## Cavia porcellus SMARCA4 (Uncharacterized protein) [A0A286Y0B1]

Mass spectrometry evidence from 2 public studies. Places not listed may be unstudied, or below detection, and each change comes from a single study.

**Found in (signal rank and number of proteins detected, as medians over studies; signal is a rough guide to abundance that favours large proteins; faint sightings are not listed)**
- choroid | rank 1300 of 6700 (1 study)
- retina | rank 1800 of 6600 (1 study)

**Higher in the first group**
- aortic constriction plus isoproterenol heart failure vs sham control [left ventricle free wall of guinea pig hearts]: 1.7× (n=4)